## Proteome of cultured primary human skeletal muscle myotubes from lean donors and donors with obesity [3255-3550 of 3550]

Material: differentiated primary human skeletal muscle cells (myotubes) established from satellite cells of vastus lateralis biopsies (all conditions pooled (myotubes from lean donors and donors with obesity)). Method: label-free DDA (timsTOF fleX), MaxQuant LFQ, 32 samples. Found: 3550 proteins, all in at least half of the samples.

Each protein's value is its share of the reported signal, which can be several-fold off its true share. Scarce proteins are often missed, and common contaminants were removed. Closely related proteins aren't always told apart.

DLGAP4 (Disks large-associated protein 4) [Q9Y2H0]: 20 ppm, detected in 18 of 32; TMEM147 (BOS complex subunit TMEM147) [Q9BVK8]: 20 ppm, detected in 23 of 32; TRIM38 (E3 ubiquitin-protein ligase TRIM38) [O00635]: 20 ppm, detected in 19 of 32; NXF1 (Nuclear RNA export factor 1) [Q9UBU9]: 20 ppm, detected in 24 of 32; EMP3 (Epithelial membrane protein 3) [P54852]: 20 ppm, detected in 21 of 32; SNX21 (Sorting nexin-21) [Q969T3]: 20 ppm, detected in 29 of 32; ARRB1 (Beta-arrestin-1) [P49407]: 20 ppm, detected in 29 of 32; PNPLA4 (Patatin-like phospholipase domain-containing protein 4) [P41247]: 20 ppm, detected in 30 of 32; CUL7 (Cullin-7) [Q14999]: 20 ppm, detected in 26 of 32; ANAPC7 (Anaphase-promoting complex subunit 7) [Q9UJX3]: 20 ppm; TBC1D5 (TBC1 domain family member 5) [Q92609]: 20 ppm, detected in 27 of 32; ASCC2 (Activating signal cointegrator 1 complex subunit 2) [Q9H1I8]: 20 ppm, detected in 29 of 32; EPM2AIP1 (EPM2A-interacting protein 1) [Q7L775]: 20 ppm, detected in 27 of 32; ASAP1 (Arf-GAP with SH3 domain, ANK repeat and PH domain-containing protein 1) [Q9ULH1]: 20 ppm, detected in 31 of 32; PSD3 (PH and SEC7 domain-containing protein 3) [Q9NYI0]: 20 ppm, detected in 23 of 32.
ITM2B (Integral membrane protein 2B) [Q9Y287]: 20 ppm, detected in 30 of 32; PPP1R8 (Nuclear inhibitor of protein phosphatase 1) [Q12972]: 20 ppm, detected in 27 of 32; ITGA7 (Integrin alpha-7) [Q13683]: 20 ppm, detected in 30 of 32; MRPL24 (Large ribosomal subunit protein uL24m) [Q96A35]: 20 ppm, detected in 29 of 32; IFI30 (Gamma-interferon-inducible lysosomal thiol reductase) [P13284]: 20 ppm, detected in 28 of 32; WDR13 (WD repeat-containing protein 13) [Q9H1Z4]: 20 ppm; SPECC1L (Cytospin-A) [Q69YQ0]: 20 ppm; ERBIN (Erbin) [Q96RT1]: 19 ppm; IPO11 (Importin-11) [Q9UI26]: 19 ppm, detected in 31 of 32; CASP7 (Caspase-7) [P55210]: 19 ppm, detected in 26 of 32; MOCS3 (Adenylyltransferase and sulfurtransferase MOCS3) [O95396]: 19 ppm, detected in 31 of 32; TREX1 (Three-prime repair exonuclease 1) [Q9NSU2]: 19 ppm, detected in 16 of 32; DCAF8 (DDB1- and CUL4-associated factor 8) [Q5TAQ9]: 19 ppm, detected in 19 of 32; ZFYVE1 (Zinc finger FYVE domain-containing protein 1) [Q9HBF4]: 19 ppm, detected in 18 of 32; TIMMDC1 (Complex I assembly factor TIMMDC1, mitochondrial) [Q9NPL8]: 19 ppm, detected in 31 of 32.
DHX30 (ATP-dependent RNA helicase DHX30) [Q7L2E3]: 19 ppm; AARS2 (Alanine--tRNA ligase, mitochondrial) [Q5JTZ9]: 19 ppm; THOC2 (THO complex subunit 2) [Q8NI27]: 19 ppm, detected in 29 of 32; TJP2 (Tight junction protein 2) [Q9UDY2]: 19 ppm, detected in 31 of 32; CRYZL1 (Quinone oxidoreductase-like protein 1) [O95825]: 19 ppm, detected in 23 of 32; RALGPS2 (Ras-specific guanine nucleotide-releasing factor RalGPS2) [Q86X27]: 19 ppm, detected in 24 of 32; SNW1 (SNW domain-containing protein 1) [Q13573]: 19 ppm, detected in 29 of 32; NHLRC3 (NHL repeat-containing protein 3) [Q5JS37]: 19 ppm, detected in 29 of 32; SELENOO (Protein adenylyltransferase SelO, mitochondrial) [Q9BVL4]: 19 ppm, detected in 30 of 32; UGGT2 (UDP-glucose:glycoprotein glucosyltransferase 2) [Q9NYU1]: 19 ppm, detected in 31 of 32; NFIX (Nuclear factor 1 X-type) [Q14938]: 19 ppm, detected in 31 of 32; CSRP2 (Cysteine and glycine-rich protein 2) [Q16527]: 19 ppm; SMARCA5 (SWI/SNF-related matrix-associated actin-dependent regulator of chromatin subfamily A member 5) [O60264]: 19 ppm, detected in 21 of 32; SLC2A13 (Proton myo-inositol cotransporter) [Q96QE2]: 19 ppm, detected in 19 of 32; AFG2A (ATPase family gene 2 protein homolog A) [Q8NB90]: 19 ppm, detected in 30 of 32.
NF2 (Merlin) [P35240]: 19 ppm; IRGQ (Immunity-related GTPase family Q protein) [Q8WZA9]: 19 ppm, detected in 31 of 32; RABGEF1 (Rab5 GDP/GTP exchange factor) [Q9UJ41]: 19 ppm, detected in 31 of 32; PPP4R1 (Serine/threonine-protein phosphatase 4 regulatory subunit 1) [Q8TF05]: 19 ppm, detected in 30 of 32; EML1 (Echinoderm microtubule-associated protein-like 1) [O00423]: 19 ppm, detected in 26 of 32; PDS5B (Sister chromatid cohesion protein PDS5 homolog B) [Q9NTI5]: 19 ppm; PSMG4 (Proteasome assembly chaperone 4) [Q5JS54]: 18 ppm, detected in 25 of 32; CD99 (CD99 antigen) [P14209]: 18 ppm, detected in 30 of 32; PIP4K2C (Phosphatidylinositol 5-phosphate 4-kinase type-2 gamma) [Q8TBX8]: 18 ppm, detected in 25 of 32; UPF2 (Regulator of nonsense transcripts 2) [Q9HAU5]: 18 ppm, detected in 21 of 32; SF3A2 (Splicing factor 3A subunit 2) [Q15428]: 18 ppm, detected in 30 of 32; ARMC1 (Armadillo repeat-containing protein 1) [Q9NVT9]: 18 ppm, detected in 31 of 32; GLUL (Glutamine synthetase) [P15104]: 18 ppm, detected in 26 of 32; HPS5 (BLOC-2 complex member HPS5) [Q9UPZ3]: 18 ppm, detected in 22 of 32; MRPS11 (Small ribosomal subunit protein uS11m) [P82912]: 18 ppm, detected in 18 of 32.
WDR5 (WD repeat-containing protein 5) [P61964]: 18 ppm, detected in 29 of 32; UBE4B (Ubiquitin conjugation factor E4 B) [O95155]: 18 ppm, detected in 31 of 32; TTYH3 (Protein tweety homolog 3) [Q9C0H2]: 18 ppm, detected in 23 of 32; MRPL45 (Large ribosomal subunit protein mL45) [Q9BRJ2]: 18 ppm, detected in 16 of 32; REPS1 (RalBP1-associated Eps domain-containing protein 1) [Q96D71]: 18 ppm, detected in 26 of 32; ITGA4 (Integrin alpha-4) [P13612]: 18 ppm; PPIL3 (Peptidyl-prolyl cis-trans isomerase-like 3) [Q9H2H8]: 18 ppm, detected in 20 of 32; ARL2BP (ADP-ribosylation factor-like protein 2-binding protein) [Q9Y2Y0]: 18 ppm, detected in 21 of 32; AARSD1 (Alanyl-tRNA editing protein Aarsd1) [Q9BTE6]: 18 ppm, detected in 20 of 32; UBE2R2 (Ubiquitin-conjugating enzyme E2 R2) [Q712K3]: 17 ppm, detected in 21 of 32; SNX8 (Sorting nexin-8) [Q9Y5X2]: 17 ppm, detected in 20 of 32; NUP107 (Nuclear pore complex protein Nup107) [P57740]: 17 ppm; MRPS35 (Small ribosomal subunit protein mS35) [P82673]: 17 ppm, detected in 28 of 32; HMBS (Porphobilinogen deaminase) [P08397]: 17 ppm; CSTF1 (Cleavage stimulation factor subunit 1) [Q05048]: 17 ppm, detected in 27 of 32.
MTHFD2 (Bifunctional methylenetetrahydrofolate dehydrogenase/cyclohydrolase, mitochondrial) [P13995]: 17 ppm, detected in 23 of 32; LZIC (Protein LZIC) [Q8WZA0]: 17 ppm, detected in 29 of 32; PAWR (PRKC apoptosis WT1 regulator protein) [Q96IZ0]: 17 ppm, detected in 24 of 32; TK2 (Thymidine kinase 2, mitochondrial) [O00142]: 17 ppm, detected in 21 of 32; TOP2B (DNA topoisomerase 2-beta) [Q02880]: 17 ppm, detected in 31 of 32; DDX24 (ATP-dependent RNA helicase DDX24) [Q9GZR7]: 17 ppm; NFASC (Neurofascin) [O94856]: 17 ppm, detected in 23 of 32; GSDMD (Gasdermin-D) [P57764]: 17 ppm, detected in 26 of 32; ANAPC1 (Anaphase-promoting complex subunit 1) [Q9H1A4]: 17 ppm, detected in 28 of 32; SMARCE1 (SWI/SNF-related matrix-associated actin-dependent regulator of chromatin subfamily E member 1) [Q969G3]: 17 ppm, detected in 27 of 32; PSIP1 (PC4 and SFRS1-interacting protein) [O75475]: 17 ppm, detected in 26 of 32; GLMN (Glomulin) [Q92990]: 17 ppm; CDC23 (Cell division cycle protein 23 homolog) [Q9UJX2]: 17 ppm, detected in 28 of 32; CLU (Clusterin) [P10909]: 17 ppm, detected in 22 of 32; HCCS (Holocytochrome c-type synthase) [P53701]: 17 ppm, detected in 22 of 32.
DGLUCY (D-glutamate cyclase, mitochondrial) [Q7Z3D6]: 17 ppm, detected in 24 of 32; PLD1 (Phospholipase D1) [Q13393]: 17 ppm, detected in 27 of 32; ARHGEF6 (Rho guanine nucleotide exchange factor 6) [Q15052]: 17 ppm, detected in 30 of 32; TCF25 (Ribosome quality control complex subunit TCF25) [Q9BQ70]: 17 ppm, detected in 29 of 32; F8A1 (40-kDa huntingtin-associated protein) [P23610]: 17 ppm, detected in 25 of 32; WDR36 (WD repeat-containing protein 36) [Q8NI36]: 17 ppm; MYH2 (Myosin-2) [Q9UKX2]: 16 ppm, detected in 28 of 32; CTBP2 (C-terminal-binding protein 2) [P56545]: 16 ppm, detected in 27 of 32; ARFGEF2 (Brefeldin A-inhibited guanine nucleotide-exchange protein 2) [Q9Y6D5]: 16 ppm, detected in 23 of 32; TRIM72 (Tripartite motif-containing protein 72) [Q6ZMU5]: 16 ppm, detected in 23 of 32; RHOT1 (Mitochondrial Rho GTPase 1) [Q8IXI2]: 16 ppm, detected in 20 of 32; CCM2 (Cerebral cavernous malformations 2 protein) [Q9BSQ5]: 16 ppm, detected in 18 of 32; RNF170 (E3 ubiquitin-protein ligase RNF170) [Q96K19]: 16 ppm, detected in 20 of 32; HARS2 (Histidine--tRNA ligase, mitochondrial) [P49590]: 16 ppm, detected in 23 of 32; MOCOS (Molybdenum cofactor sulfurase) [Q96EN8]: 16 ppm, detected in 28 of 32.
RAB3IL1 (Guanine nucleotide exchange factor for Rab-3A) [Q8TBN0]: 16 ppm, detected in 24 of 32; CNOT3 (CCR4-NOT transcription complex subunit 3) [O75175]: 16 ppm, detected in 25 of 32; UBR3 (E3 ubiquitin-protein ligase UBR3) [Q6ZT12]: 16 ppm, detected in 28 of 32; PIN4 (Peptidyl-prolyl cis-trans isomerase NIMA-interacting 4) [Q9Y237]: 16 ppm, detected in 22 of 32; RIMOC1 (RAB7A-interacting MON1-CCZ1 complex subunit 1) [A6NDU8]: 16 ppm, detected in 19 of 32; SNCG (Gamma-synuclein) [O76070]: 16 ppm, detected in 22 of 32; OPLAH (5-oxoprolinase) [O14841]: 16 ppm, detected in 22 of 32; RMDN2 (Regulator of microtubule dynamics protein 2) [Q96LZ7]: 16 ppm, detected in 24 of 32; COBLL1 (Cordon-bleu protein-like 1) [Q53SF7]: 16 ppm, detected in 27 of 32; SIRT3 (NAD-dependent protein deacetylase sirtuin-3, mitochondrial) [Q9NTG7]: 16 ppm, detected in 18 of 32; SLC38A2 (Sodium-coupled neutral amino acid symporter 2) [Q96QD8]: 16 ppm, detected in 24 of 32; SARM1 (NAD(+) hydrolase SARM1) [Q6SZW1]: 16 ppm, detected in 28 of 32; LRRFIP1 (Leucine-rich repeat flightless-interacting protein 1) [Q32MZ4]: 16 ppm, detected in 22 of 32; FAM234A (Protein FAM234A) [Q9H0X4]: 16 ppm, detected in 29 of 32; SLC16A7 (Monocarboxylate transporter 2) [O60669]: 16 ppm, detected in 29 of 32.
TMEM35B (Transmembrane protein 35B) [Q8NCS4]: 15 ppm, detected in 24 of 32; RBM10 (RNA-binding protein 10) [P98175]: 15 ppm, detected in 30 of 32; NMT2 (Glycylpeptide N-tetradecanoyltransferase 2) [O60551]: 15 ppm, detected in 26 of 32; CIAPIN1 (Anamorsin) [Q6FI81]: 15 ppm, detected in 21 of 32; INPPL1 (Phosphatidylinositol 3,4,5-trisphosphate 5-phosphatase 2) [O15357]: 15 ppm, detected in 31 of 32; DOCK1 (Dedicator of cytokinesis protein 1) [Q14185]: 15 ppm, detected in 23 of 32; MAP3K20 (Mitogen-activated protein kinase kinase kinase 20) [Q9NYL2]: 15 ppm, detected in 30 of 32; ANTXR1 (Anthrax toxin receptor 1) [Q9H6X2]: 15 ppm, detected in 27 of 32; NDUFAF4 (NADH dehydrogenase [ubiquinone] 1 alpha subcomplex assembly factor 4) [Q9P032]: 15 ppm, detected in 26 of 32; ZNRD2 (Protein ZNRD2) [O60232]: 15 ppm, detected in 20 of 32; AGO2 (Protein argonaute-2) [Q9UKV8]: 15 ppm, detected in 21 of 32; YPEL5 (Protein yippee-like 5) [P62699]: 15 ppm, detected in 19 of 32; RAP2C (Ras-related protein Rap-2c) [Q9Y3L5]: 15 ppm, detected in 24 of 32; P3H2 (Prolyl 3-hydroxylase 2) [Q8IVL5]: 15 ppm, detected in 22 of 32; DDX49 (Probable ATP-dependent RNA helicase DDX49) [Q9Y6V7]: 15 ppm, detected in 22 of 32.
GRAMD2B (GRAM domain-containing protein 2B) [Q96HH9]: 14 ppm, detected in 16 of 32; ERMP1 (Endoplasmic reticulum metallopeptidase 1) [Q7Z2K6]: 14 ppm, detected in 25 of 32; DHX38 (Pre-mRNA-splicing factor ATP-dependent RNA helicase PRP16) [Q92620]: 14 ppm, detected in 25 of 32; CKM (Creatine kinase M-type) [P06732]: 14 ppm, detected in 22 of 32; PEX3 (Peroxisomal biogenesis factor 3) [P56589]: 14 ppm, detected in 16 of 32; STRIP1 (Striatin-interacting protein 1) [Q5VSL9]: 14 ppm, detected in 19 of 32; TRIM32 (E3 ubiquitin-protein ligase TRIM32) [Q13049]: 14 ppm, detected in 18 of 32; AMDHD2 (N-acetylglucosamine-6-phosphate deacetylase) [Q9Y303]: 14 ppm, detected in 30 of 32; PCCA (Propionyl-CoA carboxylase alpha chain, mitochondrial) [P05165]: 14 ppm, detected in 27 of 32; CTNNAL1 (Alpha-catulin) [Q9UBT7]: 14 ppm, detected in 29 of 32; MRPS5 (Small ribosomal subunit protein uS5m) [P82675]: 14 ppm, detected in 26 of 32; XPO4 (Exportin-4) [Q9C0E2]: 14 ppm, detected in 19 of 32; TMEM209 (Transmembrane protein 209) [Q96SK2]: 14 ppm, detected in 27 of 32; RILPL1 (RILP-like protein 1) [Q5EBL4]: 14 ppm; ITGA6 (Integrin alpha-6) [P23229]: 14 ppm, detected in 21 of 32.
PVR (Poliovirus receptor) [P15151]: 14 ppm, detected in 27 of 32; LPXN (Leupaxin) [O60711]: 14 ppm; SLC15A4 (Solute carrier family 15 member 4) [Q8N697]: 14 ppm, detected in 27 of 32; PPP1R2B/PPP1R2 (Protein phosphatase inhibitor 2 family member B) [Q6NXS1]: 14 ppm, detected in 28 of 32; ACAD10 (Acyl-CoA dehydrogenase family member 10) [Q6JQN1]: 13 ppm, detected in 25 of 32; STARD13 (StAR-related lipid transfer protein 13) [Q9Y3M8]: 13 ppm, detected in 22 of 32; THUMPD3 (tRNA (guanine(6)-N(2))-methyltransferase THUMP3) [Q9BV44]: 13 ppm, detected in 27 of 32; AASS (Alpha-aminoadipic semialdehyde synthase, mitochondrial) [Q9UDR5]: 13 ppm, detected in 30 of 32; POP1 (Ribonucleases P/MRP protein subunit POP1) [Q99575]: 13 ppm, detected in 23 of 32; Mgu (Uroporphyrinogen-III synthase) [P10746]: 13 ppm, detected in 27 of 32; FIBP (Acidic fibroblast growth factor intracellular-binding protein) [O43427]: 13 ppm; SYMPK (Symplekin) [Q92797]: 13 ppm, detected in 26 of 32; RNASET2 (Ribonuclease T2) [O00584]: 13 ppm, detected in 21 of 32; JPT2 (Jupiter microtubule associated homolog 2) [Q9H910]: 13 ppm, detected in 19 of 32; SGPL1 (Sphingosine-1-phosphate lyase 1) [O95470]: 13 ppm, detected in 20 of 32.
DOCK10 (Dedicator of cytokinesis protein 10) [Q96BY6]: 13 ppm, detected in 17 of 32; RMC1 (Regulator of MON1-CCZ1 complex) [Q96DM3]: 13 ppm, detected in 18 of 32; TCP11L1 (T-complex protein 11-like protein 1) [Q9NUJ3]: 13 ppm, detected in 24 of 32; SERPINB1 (Leukocyte elastase inhibitor) [P30740]: 13 ppm, detected in 31 of 32; SRGAP1 (SLIT-ROBO Rho GTPase-activating protein 1) [Q7Z6B7]: 13 ppm, detected in 17 of 32; COG8 (Conserved oligomeric Golgi complex subunit 8) [Q96MW5]: 13 ppm, detected in 21 of 32; DHODH (Dihydroorotate dehydrogenase (quinone), mitochondrial) [Q02127]: 13 ppm, detected in 20 of 32; SDHD (Succinate dehydrogenase [ubiquinone] cytochrome b small subunit, mitochondrial) [O14521]: 12 ppm, detected in 20 of 32; DOLK (Dolichol kinase) [Q9UPQ8]: 12 ppm, detected in 29 of 32; CTDP1 (RNA polymerase II subunit A C-terminal domain phosphatase) [Q9Y5B0]: 12 ppm, detected in 30 of 32; KCMF1 (E3 ubiquitin-protein ligase KCMF1) [Q9P0J7]: 12 ppm, detected in 31 of 32; PPP4C (Serine/threonine-protein phosphatase 4 catalytic subunit) [P60510]: 12 ppm, detected in 24 of 32; LDAH (Lipid droplet-associated hydrolase) [Q9H6V9]: 12 ppm, detected in 16 of 32; DOLPP1 (Dolichyldiphosphatase 1) [Q86YN1]: 12 ppm, detected in 26 of 32; GNPAT (Dihydroxyacetone phosphate acyltransferase) [O15228]: 12 ppm, detected in 26 of 32.
SERPINE1 (Plasminogen activator inhibitor 1) [P05121]: 12 ppm, detected in 25 of 32; FGD4 (FYVE, RhoGEF and PH domain-containing protein 4) [Q96M96]: 12 ppm, detected in 28 of 32; SLC12A7 (Solute carrier family 12 member 7) [Q9Y666]: 12 ppm, detected in 31 of 32; RPP40 (Ribonuclease P protein subunit p40) [O75818]: 12 ppm, detected in 19 of 32; MIA2 (Melanoma inhibitory activity protein 2) [Q96PC5]: 12 ppm, detected in 26 of 32; CAMK2B (Calcium/calmodulin-dependent protein kinase type II subunit beta) [Q13554]: 12 ppm, detected in 23 of 32; LPIN1 (Phosphatidate phosphatase LPIN1) [Q14693]: 12 ppm, detected in 19 of 32; TBL3 (Transducin beta-like protein 3) [Q12788]: 12 ppm, detected in 20 of 32; NFKB2 (Nuclear factor NF-kappa-B p100 subunit) [Q00653]: 12 ppm, detected in 16 of 32; UQCC1 (Ubiquinol-cytochrome c reductase complex assembly factor 1) [Q9NVA1]: 12 ppm, detected in 21 of 32; TBC1D2B (TBC1 domain family member 2B) [Q9UPU7]: 12 ppm, detected in 27 of 32; PSME4 (Proteasome activator complex subunit 4) [Q14997]: 12 ppm, detected in 28 of 32; BAK1 (Bcl-2 homologous antagonist/killer) [Q16611]: 12 ppm, detected in 17 of 32; KLC4 (Kinesin light chain 4) [Q9NSK0]: 11 ppm, detected in 17 of 32; BYSL (Bystin) [Q13895]: 11 ppm, detected in 23 of 32.
CC2D1A (Coiled-coil and C2 domain-containing protein 1A) [Q6P1N0]: 11 ppm, detected in 24 of 32; CHCHD6 (MICOS complex subunit MIC25) [Q9BRQ6]: 11 ppm, detected in 21 of 32; SMAD4 (Mothers against decapentaplegic homolog 4) [Q13485]: 11 ppm, detected in 24 of 32; TM9SF1 (Transmembrane 9 superfamily member 1) [O15321]: 11 ppm, detected in 16 of 32; MEDAG (Mesenteric estrogen-dependent adipogenesis protein) [Q5VYS4]: 11 ppm, detected in 23 of 32; ATP13A3 (Polyamine-transporting ATPase 13A3) [Q9H7F0]: 11 ppm, detected in 23 of 32; CORO7 (Coronin-7) [P57737]: 11 ppm, detected in 29 of 32; CTSK (Cathepsin K) [P43235]: 11 ppm, detected in 20 of 32; KATNAL1 (Katanin p60 ATPase-containing subunit A-like 1) [Q9BW62]: 11 ppm, detected in 16 of 32; CCND1 (G1/S-specific cyclin-D1) [P24385]: 11 ppm, detected in 23 of 32; HINT3 (Adenosine 5'-monophosphoramidase HINT3) [Q9NQE9]: 11 ppm, detected in 16 of 32; TTC38 (Tetratricopeptide repeat protein 38) [Q5R3I4]: 11 ppm, detected in 20 of 32; SPRYD7 (SPRY domain-containing protein 7) [Q5W111]: 11 ppm, detected in 18 of 32; SERPINI1 (Neuroserpin) [Q99574]: 11 ppm, detected in 18 of 32; TSC2 (Tuberin) [P49815]: 11 ppm, detected in 24 of 32.
UNC45B (Protein unc-45 homolog B) [Q8IWX7]: 11 ppm, detected in 26 of 32; COG4 (Conserved oligomeric Golgi complex subunit 4) [Q9H9E3]: 11 ppm, detected in 18 of 32; SESTD1 (SEC14 domain and spectrin repeat-containing protein 1) [Q86VW0]: 10 ppm, detected in 19 of 32; GGACT (Gamma-glutamylaminecyclotransferase) [Q9BVM4]: 10 ppm, detected in 17 of 32; C2CD2 (C2 domain-containing protein 2) [Q9Y426]: 10 ppm, detected in 26 of 32; NISCH (Nischarin) [Q9Y2I1]: 10 ppm, detected in 16 of 32; SOS1 (Son of sevenless homolog 1) [Q07889]: 10 ppm, detected in 19 of 32; SMAP (Small acidic protein) [O00193]: 10 ppm, detected in 16 of 32; DNAAF10 (Dynein axonemal assembly factor 10) [Q96MX6]: 10 ppm, detected in 19 of 32; BNIP2/ATCAY (BCL2/adenovirus E1B 19 kDa protein-interacting protein 2) [Q12982]: 10 ppm, detected in 22 of 32; FPGT (Fucose-1-phosphate guanylyltransferase) [O14772]: 10 ppm, detected in 19 of 32; VPS50 (Syndetin) [Q96JG6]: 10 ppm, detected in 18 of 32; DDX23 (Probable ATP-dependent RNA helicase DDX23) [Q9BUQ8]: 10 ppm, detected in 22 of 32; ARMH3 (Armadillo-like helical domain-containing protein 3) [Q5T2E6]: 9.9 ppm, detected in 19 of 32; ZFYVE21 (Zinc finger FYVE domain-containing protein 21) [Q9BQ24]: 9.8 ppm, detected in 18 of 32.
DYNLT3 (Dynein light chain Tctex-type 3) [P51808]: 9.8 ppm, detected in 17 of 32; STK17B (Serine/threonine-protein kinase 17B) [O94768]: 9.7 ppm, detected in 20 of 32; SLC9A9 (Sodium/hydrogen exchanger 9) [Q8IVB4]: 9.7 ppm, detected in 18 of 32; SOD3 (Extracellular superoxide dismutase [Cu-Zn]) [P08294]: 9.6 ppm, detected in 22 of 32; FBXO44 (F-box only protein 44) [Q9H4M3]: 9.6 ppm, detected in 22 of 32; PKD2 (Polycystin-2) [Q13563]: 9.6 ppm, detected in 16 of 32; COL16A1 (Collagen alpha-1(XVI) chain) [Q07092]: 9.6 ppm, detected in 25 of 32; MT-ND1 (NADH-ubiquinone oxidoreductase chain 1) [P03886]: 9.5 ppm, detected in 17 of 32; BUD31 (Protein BUD31 homolog) [P41223]: 9.5 ppm, detected in 19 of 32; SAMD9L (Sterile alpha motif domain-containing protein 9-like) [Q8IVG5]: 9.3 ppm, detected in 24 of 32; CDK6 (Cyclin-dependent kinase 6) [Q00534]: 9.3 ppm, detected in 20 of 32; FEN1 (Flap endonuclease 1) [P39748]: 9.2 ppm, detected in 19 of 32; HTRA1 (Serine protease HTRA1) [Q92743]: 9.1 ppm, detected in 24 of 32; CEMIP (Cell migration-inducing and hyaluronan-binding protein) [Q8WUJ3]: 9.1 ppm, detected in 24 of 32; TRMT11 (tRNA (guanine(10)-N(2))-methyltransferase TRMT11) [Q7Z4G4]: 9 ppm, detected in 20 of 32.
KIF1B (Kinesin-like protein KIF1B) [O60333]: 9 ppm, detected in 20 of 32; ARMC8 (Armadillo repeat-containing protein 8) [Q8IUR7]: 8.9 ppm, detected in 24 of 32; BICD2 (Protein bicaudal D homolog 2) [Q8TD16]: 8.9 ppm, detected in 18 of 32; NAPRT (Nicotinate phosphoribosyltransferase) [Q6XQN6]: 8.9 ppm, detected in 22 of 32; TPMT (Thiopurine S-methyltransferase) [P51580]: 8.9 ppm, detected in 19 of 32; KIFAP3 (Kinesin-associated protein 3) [Q92845]: 8.9 ppm, detected in 26 of 32; WASL (Actin nucleation-promoting factor WASL) [O00401]: 8.7 ppm, detected in 25 of 32; NEDD4 (E3 ubiquitin-protein ligase NEDD4) [P46934]: 8.6 ppm, detected in 17 of 32; SMG8 (Nonsense-mediated mRNA decay factor SMG8) [Q8ND04]: 8.6 ppm, detected in 19 of 32; CYB5R2 (NADH-cytochrome b5 reductase 2) [Q6BCY4]: 8.4 ppm, detected in 19 of 32; ARFIP2 (Arfaptin-2) [P53365]: 8.4 ppm, detected in 18 of 32; MTMR9 (Myotubularin-related protein 9) [Q96QG7]: 8.4 ppm, detected in 22 of 32; FBLIM1 (Filamin-binding LIM protein 1) [Q8WUP2]: 8.3 ppm, detected in 19 of 32; PLSCR1 (Phospholipid scramblase 1) [O15162]: 8.2 ppm, detected in 18 of 32; IRAK4 (Interleukin-1 receptor-associated kinase 4) [Q9NWZ3]: 8.1 ppm, detected in 16 of 32.
SREK1 (Splicing regulatory glutamine/lysine-rich protein 1) [Q8WXA9]: 8 ppm, detected in 17 of 32; SERINC3 (Serine incorporator 3) [Q13530]: 7.9 ppm, detected in 16 of 32; RHOBTB3 (Rho-related BTB domain-containing protein 3) [O94955]: 7.7 ppm, detected in 26 of 32; CPS1 (Carbamoyl-phosphate synthase [ammonia], mitochondrial) [P31327]: 7.6 ppm, detected in 26 of 32; ZNFX1 (NFX1-type zinc finger-containing protein 1) [Q9P2E3]: 7.5 ppm, detected in 20 of 32; SULT1A1/SULT1A2 (Sulfotransferase 1A1) [P50225]: 7.5 ppm, detected in 17 of 32; PAK1 (Serine/threonine-protein kinase PAK 1) [Q13153]: 7.5 ppm, detected in 19 of 32; OCC1 (Overexpressed in colon carcinoma 1 protein) [Q8TAD7]: 7.4 ppm, detected in 17 of 32; LRSAM1 (E3 ubiquitin-protein ligase LRSAM1) [Q6UWE0]: 7.3 ppm, detected in 23 of 32; HTRA2 (Serine protease HTRA2, mitochondrial) [O43464]: 7.3 ppm, detected in 22 of 32; SERPINF1 (Pigment epithelium-derived factor) [P36955]: 7.3 ppm, detected in 21 of 32; SCUBE3 (Signal peptide, CUB and EGF-like domain-containing protein 3) [Q8IX30]: 7.2 ppm, detected in 26 of 32; NLE1 (Notchless protein homolog 1) [Q9NVX2]: 7 ppm, detected in 17 of 32; KRT7 (Keratin, type II cytoskeletal 7) [P08729]: 6.9 ppm, detected in 27 of 32; RRP8 (Ribosomal RNA-processing protein 8) [O43159]: 6.9 ppm, detected in 19 of 32.
DTD2 (D-aminoacyl-tRNA deacylase 2) [Q96FN9]: 6.8 ppm, detected in 22 of 32; RBM28 (RNA-binding protein 28) [Q9NW13]: 6.8 ppm, detected in 16 of 32; ADCY9 (Adenylate cyclase type 9) [O60503]: 6.7 ppm, detected in 19 of 32; DYSF (Dysferlin) [O75923]: 6.7 ppm, detected in 16 of 32; NEB (Nebulin) [P20929]: 6.7 ppm, detected in 27 of 32; ITCH (E3 ubiquitin-protein ligase Itchy homolog) [Q96J02]: 6.7 ppm, detected in 16 of 32; KIF3B/KIFC3/KIF17 (Kinesin-like protein KIF3B) [O15066]: 6.6 ppm, detected in 16 of 32; MTREX (Exosome RNA helicase MTR4) [P42285]: 6.5 ppm, detected in 16 of 32; GPC1 (Glypican-1) [P35052]: 6.5 ppm, detected in 19 of 32; INTS3 (Integrator complex subunit 3) [Q68E01]: 6.4 ppm, detected in 20 of 32; SGCB (Beta-sarcoglycan) [Q16585]: 6.2 ppm, detected in 19 of 32; HSD3B7 (3 beta-hydroxysteroid dehydrogenase type 7) [Q9H2F3]: 6.2 ppm, detected in 19 of 32; RANBP6 (Ran-binding protein 6) [O60518]: 6.2 ppm, detected in 20 of 32; DMD (Dystrophin) [P11532]: 6 ppm, detected in 23 of 32; MSH2 (DNA mismatch repair protein Msh2) [P43246]: 5.8 ppm, detected in 19 of 32.
PAPPA (Pappalysin-1) [Q13219]: 5.4 ppm, detected in 17 of 32; PANX1 (Pannexin-1) [Q96RD7]: 5.2 ppm, detected in 17 of 32; CRLF1 (Cytokine receptor-like factor 1) [O75462]: 5.2 ppm, detected in 20 of 32; HPF1 (Histone PARylation factor 1) [Q9NWY4]: 4.7 ppm, detected in 16 of 32; SLIT3 (Slit homolog 3 protein) [O75094]: 4.5 ppm, detected in 20 of 32; TRAPPC6B (Trafficking protein particle complex subunit 6B) [Q86SZ2]: 4.3 ppm, detected in 17 of 32; ENPP1 (Ectonucleotide pyrophosphatase/phosphodiesterase family member 1) [P22413]: 4.3 ppm, detected in 17 of 32; MTSS2 (Protein MTSS 2) [Q765P7]: 3.3 ppm, detected in 17 of 32; INA (Alpha-internexin) [Q16352]: 3.2 ppm, detected in 26 of 32; CBS (Cystathionine beta-synthase) [P35520]: 3.1 ppm, detected in 16 of 32; FERMT3 (Fermitin family homolog 3) [Q86UX7]: 2.9 ppm, detected in 21 of 32.